Endoplasmic reticulum protein 44, isoform A (ERp44) in Drosophila melanogaster [Q95TL8]

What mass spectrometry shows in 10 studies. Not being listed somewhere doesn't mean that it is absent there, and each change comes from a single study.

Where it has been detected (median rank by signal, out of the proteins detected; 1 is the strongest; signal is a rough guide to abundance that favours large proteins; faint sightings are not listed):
- male accessory gland: rank 110 of 1500 (1 study)
- embryo: rank 390 of 1600 (1 study)
- testis: rank 810 of 5700 (1 study)
- prepupa: rank 960 of 6900 (1 study)
- larva: rank 980 of 5100 (2 studies, 970 to 990)
- midgut: rank 690 of 2400 (1 study)
- female reproductive tract: rank 640 of 1700 (1 study)
- S2 cells: rank 650 of 1400 (1 study)
- S2 cells (Drosophila melanogaster with Cricket paralysis virus): rank 660 of 1400 (1 study)

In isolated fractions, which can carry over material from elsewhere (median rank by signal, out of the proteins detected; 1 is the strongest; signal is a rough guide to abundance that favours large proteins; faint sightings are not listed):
- L2-4 cells, membranes: rank 360 of 3900 (1 study)
- L2-4 cells, chromatin: rank 500 of 3400 (1 study)
- L2-4 cells, soluble nuclear extract: rank 630 of 3800 (1 study)
- L2-4 cells, cytoplasm: rank 690 of 3300 (1 study)

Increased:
- salm knockdown vs wild type [indirect flight muscles of adult Drosophila melanogaster]: 2.5x (n=2)

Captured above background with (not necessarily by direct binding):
- dSTING-MiniTurbo pull-down vs EGFP control [streptavidin pull-downs of biotinylated proteins from Drosophila S2 cells]: 280x (n=6)

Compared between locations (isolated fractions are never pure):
- jump muscle vs flight muscle [Drosophila melanogaster]: 2.7x higher (n=2)